**pyrI Aspartate carbamoyltransferase regulatory chain, Yersinia pestis [Q8ZB38]**

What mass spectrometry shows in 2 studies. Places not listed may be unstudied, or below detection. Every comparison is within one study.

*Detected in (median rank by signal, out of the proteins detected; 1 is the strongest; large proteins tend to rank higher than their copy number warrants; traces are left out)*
- cultured cells [no. 810 of 1600 (1 study)]
- flea proventriculus (Yersinia pestis with Xenopsylla cheopis) [no. 830 of 1300 (1 study)]

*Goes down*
- Yersinia pestis KIM10+ grown in LB broth at 37 °C to mid-exponential phase | hdfR deletion vs wild type, grown at 37 °C | 2.7x (n=5)